Title: Mus musculus Abhd10 (Palmitoyl-protein thioesterase ABHD10, mitochondrial)

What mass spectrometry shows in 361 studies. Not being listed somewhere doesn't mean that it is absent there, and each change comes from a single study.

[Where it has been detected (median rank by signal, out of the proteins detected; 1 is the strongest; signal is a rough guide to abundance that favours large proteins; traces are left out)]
  sperm; rank 260 of 4200 (3 studies, 220 to 620)
  midbrain; rank 670 of 5100 (1 study)
  round spermatids; rank 1400 of 6100 (2 studies, 1200 to 1600)
  adipose tissue; rank 1500 of 6500 (1 study)
  pancreatic cancer cells; rank 1600 of 7100 (1 study)
  thalamus; rank 1800 of 8800 (1 study)
  cardiomyocytes; rank 1500 of 5800 (2 studies, 1100 to 1900)
  retina; rank 1400 of 4500 (11 studies, middle half 1300 to 1700)
  hypothalamus; rank 1600 of 6000 (7 studies, 1200 to 2300)
  GT1-7 cells; rank 1300 of 3700 (1 study)
  neural retina; rank 1600 of 6200 (2 studies, 1600 to 1700)
  late 2-cell embryo; rank 1500 of 5200 (2 studies, 1500 to 1600)
  testis; rank 1600 of 5200 (9 studies, middle half 1200 to 2000)
  right atrium; rank 1700 of 5500 (2 studies, 1500 to 1900)
  MII oocytes; rank 1700 of 5200 (3 studies, 1500 to 1900)
  primary neurons; rank 2300 of 9200 (1 study)
  4-cell embryo; rank 1400 of 3600 (2 studies, 1300 to 1600)
  late 1-cell embryo; rank 1800 of 5200 (2 studies, 1700 to 1900)
  8-cell embryo; rank 1500 of 3900 (2 studies, 1400 to 1700)
  left atrium; rank 1800 of 5300 (2 studies, 1600 to 2000)
  right ventricle; rank 1800 of 4900 (3 studies, 1600 to 1900)
  left ventricle; rank 1800 of 4900 (4 studies, 1500 to 1900)
  Y1 cells; rank 1500 of 3400 (1 study)
  morula; rank 1700 of 4300 (2 studies, 1600 to 1700)
  1-cell embryo; rank 1300 of 2500 (1 study)
  striatum; rank 2000 of 5400 (6 studies, 880 to 3800)
  neuroblastoma tumor; rank 2400 of 8200 (2 studies, 1700 to 3200)
  spinal cord neural stem cells; rank 2000 of 5400 (1 study)
  heart; rank 1700 of 4200 (24 studies, middle half 1200 to 2100)
  C2C12 myotubes; rank 2000 of 5300 (2 studies, 1700 to 2200)
  pancreatic islets; rank 2300 of 7200 (4 studies, 1500 to 2700)
  full-grown oocytes; rank 1600 of 3400 (1 study)
  hippocampal neurons; rank 2400 of 7300 (2 studies, 2100 to 2600)
  cortical cultures (Mus musculus with Human alphaherpesvirus 1); rank 1800 of 4100 (1 study)
  cortex; rank 1800 of 4200 (3 studies, 1800 to 2500)
  2-cell embryo; rank 1300 of 2200 (1 study)
  nucleus accumbens; rank 2100 of 5400 (1 study)
  brain; rank 2200 of 5800 (33 studies, middle half 1800 to 2400)
  spermatocytes; rank 2400 of 7000 (1 study)
  olfactory bulb; rank 1600 of 3200 (2 studies, 1500 to 1700)
  heart infarct border zone; rank 1600 of 2900 (1 study)
  oocytes and preimplantation embryos; rank 1500 of 2600 (1 study)
  cerebellum; rank 2200 of 5700 (6 studies, 1400 to 3300)
  cerebral cortex; rank 2400 of 6600 (9 studies, middle half 2000 to 2900)
  blastocyst; rank 2100 of 5100 (2 studies, 2100 to 2200)
  hepatoma cells; rank 2800 of 8600 (1 study)
  heart left ventricle; rank 2100 of 4600 (4 studies, 1300 to 2600)
  brainstem; rank 1800 of 3300 (1 study)
  spinal cord; rank 1800 of 3400 (4 studies, 1200 to 2000)
  cortical neurons; rank 2500 of 6500 (4 studies, 2000 to 2700)
  prefrontal cortex; rank 2300 of 5600 (4 studies, 2300 to 3600)
  spermatogonia; rank 2500 of 5900 (2 studies, 2000 to 3000)
  ovary; rank 2700 of 6900 (2 studies, 2500 to 2800)
  ventral tegmental area; rank 1800 of 3200 (1 study)
  corpus callosum; rank 2300 of 5100 (2 studies, 1800 to 2800)
  fibroblasts; rank 2900 of 7900 (1 study)
  cortical cultures; rank 2100 of 4200 (1 study)
  dorsal root ganglion; rank 2900 of 7900 (3 studies, 1800 to 3000)
  gonadal adipose tissue; rank 2700 of 6400 (1 study)
  brain endothelial cells; rank 2400 of 4900 (4 studies, 2100 to 3600)
  hippocampus; rank 2400 of 5000 (24 studies, middle half 2100 to 2800)
  forebrain; rank 3000 of 7600 (1 study)
  large intestine; rank 3000 of 7300 (1 study)
  embryonic cerebral cortex; rank 2700 of 6200 (2 studies, 2500 to 2900)
  oocytes; rank 2100 of 3700 (3 studies, 1800 to 3400)
  inhibitory forebrain neurons; rank 2100 of 3800 (1 study)
  reprogrammed hepatocytes; rank 2200 of 3800 (1 study)
  brown adipose tissue; rank 2700 of 6000 (4 studies, 2400 to 2900)
  subcutaneous adipose tissue; rank 2800 of 6200 (2 studies, 1900 to 3600)
  Neuro-2a cells; rank 3000 of 6900 (3 studies, 2300 to 3200)
  jejunum; rank 3100 of 7600 (2 studies, 2800 to 3400)
  γδT17 cells; rank 2800 of 6100 (1 study)
  astrocytes; rank 3000 of 6800 (2 studies, 1300 to 4700)
  epididymal white adipose tissue; rank 2800 of 6200 (3 studies, 2100 to 3100)
  embryonic fibroblasts; rank 3000 of 6900 (9 studies, middle half 2500 to 4100)
  visceral adipose tissue; rank 2900 of 6300 (2 studies, 1800 to 4000)
  kidney tubules; rank 2900 of 6100 (2 studies, 2700 to 3000)
  embryonic stem cells; rank 2900 of 6100 (13 studies, middle half 2900 to 3400)
  NSC-34 cells; rank 3000 of 6300 (1 study)
  stomach; rank 3300 of 7700 (3 studies, 2600 to 4300)
  MIN6 cells; rank 3400 of 8300 (1 study)
  glomerular endothelial cells; rank 2400 of 4000 (1 study)
  colon; rank 3500 of 8200 (4 studies, 3100 to 4300)
  hippocampal CA pyramidal cell layer; rank 2400 of 3800 (1 study)
  gonadal white adipocytes; rank 3400 of 7600 (1 study)
  B16-F10 cells; rank 3400 of 7400 (1 study)
  podocytes; rank 3400 of 7400 (1 study)
  kidney; rank 3100 of 6300 (14 studies, middle half 2600 to 3400)
  quadriceps muscle; rank 2500 of 4000 (1 study)
  Hepa 1-6 cells; rank 3500 of 7800 (1 study)
  primary myoblasts; rank 2800 of 5000 (2 studies, 2700 to 3000)
  mini-oocytes; rank 3100 of 6000 (1 study)
  thoracic aorta; rank 3600 of 7900 (1 study)
  bEnd.3 cells; rank 3000 of 5300 (2 studies, 2900 to 3000)
  cortico-hippocampal neurons; rank 2500 of 3800 (1 study)
  spinal cord stem cell cultures; rank 2900 of 4900 (1 study)
  dentate gyrus granule cell layer; rank 2500 of 3700 (1 study)
  subcutaneous white adipose tissue; rank 3200 of 6100 (3 studies, 2700 to 4300)
  sciatic nerve; rank 3400 of 6700 (4 studies, 2700 to 4000)
  splenic red pulp macrophages; rank 3300 of 6400 (1 study)
  N9 microglia; rank 3300 of 6300 (1 study)
  B16 cells; rank 3200 of 5600 (1 study)
  peritoneal macrophages; rank 3500 of 6800 (1 study)
  lung tumor; rank 3200 of 5500 (1 study)
  small intestine; rank 3400 of 6000 (2 studies, 2800 to 3900)
  Hoxb8-derived macrophages; rank 3100 of 5100 (2 studies, 2900 to 3300)
  IMG microglial cells; rank 3900 of 7700 (2 studies, 3800 to 4000)
  neural stem cells; rank 3600 of 6500 (2 studies, 2600 to 4500)
  bone marrow inflammatory monocytes; rank 3600 of 6700 (1 study)
  anterior presomitic mesoderm; rank 3900 of 7500 (1 study)
  liver; rank 3800 of 7000 (17 studies, middle half 3300 to 4500)
  frontal cortex; rank 2900 of 4200 (1 study)
  cortical astrocytes; rank 3700 of 6500 (1 study)
  macrophages; rank 3400 of 5500 (2 studies, 3000 to 3700)
  kidney glomerulus; rank 4200 of 8800 (1 study)
  hepatocytes; rank 3800 of 7100 (2 studies, 3500 to 4200)
  cultured hippocampal neurons; rank 3000 of 4400 (1 study)
  glomeruli; rank 4500 of 9700 (1 study)
  bone marrow-derived macrophages; rank 3700 of 6300 (5 studies, 1900 to 4000)
  MEF cells; rank 3300 of 5100 (1 study)
  somites; rank 4000 of 7500 (1 study)
  mIMCD-3 cells; rank 3200 of 4700 (1 study)
  muscle stem cells; rank 3900 of 6900 (1 study)
  preosteoclasts; rank 3500 of 5600 (1 study)
  lymph node T cells; rank 3900 of 7000 (1 study)
  aorta; rank 3300 of 4800 (1 study)
  diaphragm; rank 3700 of 6100 (1 study)
  spleen; rank 4300 of 8300 (5 studies, 4000 to 5200)
  posterior presomitic mesoderm; rank 4100 of 7400 (1 study)
  CD4+ T cells; rank 4000 of 7100 (7 studies, 3100 to 4500)
  blood progenitor cells; rank 4400 of 8300 (1 study)
  tenocytes; rank 3800 of 6200 (1 study)
  pluripotent stem cells; rank 4100 of 7000 (1 study)
  C2C12 cells; rank 4200 of 7200 (1 study)
  thymus; rank 4400 of 7900 (2 studies, 4200 to 4600)
  small cell lung cancer cells; rank 3800 of 5700 (1 study)
  CD8+ T cells; rank 4200 of 7100 (5 studies, 3900 to 4700)
  BV-2 cells; rank 4500 of 8100 (1 study)
  Th17 cells; rank 3900 of 6000 (1 study)
  intestinal epithelial cells; rank 4200 of 7300 (1 study)
  immortalized bone marrow-derived macrophages; rank 3800 of 5700 (2 studies, 3300 to 4200)
  colon epithelial cells; rank 4200 of 6800 (3 studies, 3000 to 4600)
  hematopoietic progenitor cells; rank 4100 of 6600 (1 study)
  microglia; rank 4000 of 6300 (3 studies, 3700 to 5600)
  colon epithelium (Mus musculus with Citrobacter rodentium); rank 4000 of 6300 (1 study)
  T cells; rank 4200 of 6800 (2 studies, 4000 to 4400)
  cancer-associated fibroblasts; rank 3800 of 5500 (1 study)
  lung fibroblasts; rank 4300 of 7100 (1 study)
  LM3 cells; rank 3900 of 5800 (1 study)
  activated B cells; rank 4600 of 7800 (2 studies, 4500 to 4700)
  CGR8 cells; rank 4100 of 6000 (1 study)
  lung; rank 5000 of 8400 (5 studies, 3800 to 5900)
  bone marrow; rank 4800 of 7600 (2 studies, 4300 to 5200)
  ML-1 cells; rank 4800 of 7000 (1 study)
  pancreas; rank 5500 of 7900 (1 study)

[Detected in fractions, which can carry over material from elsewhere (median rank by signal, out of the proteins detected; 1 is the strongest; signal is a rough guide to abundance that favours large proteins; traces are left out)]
  cerebral cortex, synaptosomes; rank 580 of 8100 (1 study)
  hippocampus, synaptosomes; rank 630 of 8100 (1 study)
  brain, mitochondria; rank 430 of 1900 (1 study)
  striatum, synaptosomes; rank 1200 of 7800 (1 study)
  mesothelial cells, membranes; rank 1200 of 6000 (1 study)
  brown adipocytes, mitochondria; rank 900 of 3200 (1 study)
  retina, membranes; rank 1000 of 4200 (1 study)
  GT1-7 cells, light organelle pellet; rank 1000 of 3500 (1 study)
  hippocampus, cytosol; rank 1600 of 7800 (1 study)
  cerebral cortex, cytosol; rank 2200 of 8200 (1 study)
  cerebral cortex, synaptoneurosomes; rank 2300 of 8600 (1 study)
  bone marrow, membranes; rank 2400 of 8900 (1 study)

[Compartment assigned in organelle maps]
  mitochondrion; liver, E14TG2a cells

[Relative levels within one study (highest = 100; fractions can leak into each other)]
  kidney 100, lung 50, thymus 20
  brain 100, kidney 52, liver 30
  heart 100, brain 40, small intestine 23, kidney 19, down to spleen 7
  dorsal spinal cord 100, dorsal root ganglion 81, sciatic nerve 28, paw skin 13
  fractions of 4T1 cells: motile vesicles 100, blebbisomes 45, 2800 g pellet 19, large extracellular vesicles 5

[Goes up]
  Eif4a1 knockout vs wild type, in splenic B cells from Cd23-cre mice activated for 24 h on CD40L-expressing feeder cells with IL-4: 1.5-fold (n=3)
  4 weeks vs 1 week of age, in brain of C57BL/6J mice: 1.7-fold (n=9)
  CYLD-deficient vs wild-type, day 3 of reprogramming, in mouse embryonic fibroblasts and early iPSC colonies during reprogramming with Yamanaka factors: 2.3-fold (n=3)
  CYLD-deficient vs wild-type, day 4 of reprogramming, in mouse embryonic fibroblasts and early iPSC colonies during reprogramming with Yamanaka factors: 1.6-fold (n=3)
  day 3 vs day 0 of reprogramming, CYLD-deficient, in mouse embryonic fibroblasts and early iPSC colonies during reprogramming with Yamanaka factors: 2.2-fold (n=3)
  Ssbp1 knockout vs control, in ultrapure mitochondria isolated from hearts of 17-week-old mice: 1.6-fold (n=5)
  high-fat diet-induced obesity vs chow-fed control, in inguinal white adipose tissue of adult male C57BL/6J mice: 2.7-fold (n=5)
  DEN-induced tumor vs saline-treated liver, in mitochondria isolated from liver of adult C3H/HeJ mice: 6-fold (n=8)
  DEN-induced tumor vs nontumor tissue of DEN-treated mice, in mitochondria isolated from liver of adult C3H/HeJ mice: 1.9-fold (n=9)
  hepatocyte Tsc1 knockout with RagA GTP vs wild type, in livers of adult female mice after 24 h fasting: 1.5-fold (n=4)
  hepatocyte-specific Atg7 knockout vs control, in cytoplasmic fraction of livers from 3-month-old C57BL/6 mice: 3.1-fold
  hepatocyte Atg7 knockout with p62 S351A vs control, in cytoplasmic fraction of livers from 3-month-old C57BL/6 mice: 2.6-fold
  hepatocyte Atg7 knockout with p62 T352A vs control, in cytoplasmic fraction of livers from 3-month-old C57BL/6 mice: 2.6-fold
  HCC recurrence vs no recurrence, in distant normal liver tissue of mice with hepatocellular carcinoma: 1.6-fold (n=7)
  32 °C vs 37 °C, both in 350 mOsm/l medium, in quiescent primary lung fibroblasts from mice, grown to confluence in culture: 1.6-fold (n=2)
  4F mini-oocytes (day 21) vs in vivo fully grown oocytes, in oocyte-like cells (mini-oocytes) induced in culture from mouse embryonic stem cells vs fully grown oocytes collected from ovaries of mice: 2.3-fold (n=3)
  8F mini-oocytes (day 21) vs in vivo fully grown oocytes, in oocyte-like cells (mini-oocytes) induced in culture from mouse embryonic stem cells vs fully grown oocytes collected from ovaries of mice: 2.5-fold (n=3)
  zygotene vs leptotene spermatocytes, in sorted male germ cells from mouse testis: 2.3-fold (n=3)
  cold (5 °C) vs thermoneutral (30 °C), 3 weeks, in subcutaneous white adipose tissue of male C57BL/6J mice: 1.8-fold (n=5)

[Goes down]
  activated vs naive, in primary B cells from mouse lymph nodes: 1.6-fold (n=3)
  germline Ucp1 knockout vs wild type, in brown adipose tissue of adult mice: 1.4-fold (n=8)
  Usp30 knockout vs wild type, IL-2 maintained, in in vitro activated cytotoxic T lymphocytes from mouse, maintained in IL-2: 5-fold (n=4)
  Usp30 knockout vs wild type, both restimulated with anti-CD3 for 4.5 h, in in vitro activated cytotoxic T lymphocytes from mouse, maintained in IL-2: 3.9-fold (n=4)
  Usp30 knockout vs wild type, both restimulated with anti-CD3 for 4.5 h plus cycloheximide, in in vitro activated cytotoxic T lymphocytes from mouse, maintained in IL-2: 6.2-fold (n=4)
  48 h of epiblast-like cell induction vs untreated, in mouse embryonic stem cells (E14TG2a) differentiated towards epiblast-like cells: 1.6-fold (n=4)
  72 h of epiblast-like cell induction vs untreated, in mouse embryonic stem cells (E14TG2a) differentiated towards epiblast-like cells: 1.8-fold (n=4)
  serum/LIF steady state vs 2iL ground state, in mouse E14Tg2a embryonic stem cells: 2.6-fold (n=3)
  medium from Atg7 knockout adipocytes vs medium from wild type adipocytes, both on high-fat diet, in medium conditioned for 24 h by gonadal white adipose tissue adipocytes from high-fat-diet-fed mice: 1.8-fold (n=4)
  Rbm20 R636Q knock-in vs wild type, in NP-40 soluble fraction of left ventricles of 14-17 week old mice: 1.3-fold (n=6)
  4 weeks vs 1 week of age, in liver of C57BL/6J mice: 1.6-fold (n=10)
  postnatal day 5 vs day 2, in oocytes isolated from mouse ovaries: quantified only in P2 (n=6)
  4 weeks vs 1 week of age, in spleen of C57BL/6J mice: 1.5-fold (n=10)

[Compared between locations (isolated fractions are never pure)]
  MoVes vs small EVs, in extracellular vesicles from mouse 4T1 breast cancer cells: quantified only in MoVes (n=3)
  MoVes vs large EVs, in extracellular vesicles from mouse 4T1 breast cancer cells: 16-fold higher (n=3)
  isolated brain endothelial cells vs full brain tissue, in Mus musculus: 1.6-fold lower (n=4)
  kidney vs brain, in Mus musculus: 2-fold lower (n=2)
  kidney vs liver, ZT4, in Mus musculus nuclear extract: 2.5-fold higher (n=3)
  kidney vs liver, ZT7, in Mus musculus nuclear extract: 3.3-fold higher (n=3)
  kidney vs liver, ZT10, in Mus musculus nuclear extract: 2.3-fold higher (n=3)
  liver vs brain, in Mus musculus: 3.3-fold lower (n=2)
  lung vs kidney, in Mus musculus: 2.2-fold lower (n=3)
  mesangial cells vs endothelial cells, in Mus musculus: quantified only in endothelial (n=5)
  podocytes vs endothelial cells, in Mus musculus: quantified only in endothelial (n=5)
  outer nuclear layer vs photoreceptor segments, in control mice, in Mus musculus: 3.9-fold lower (n=6)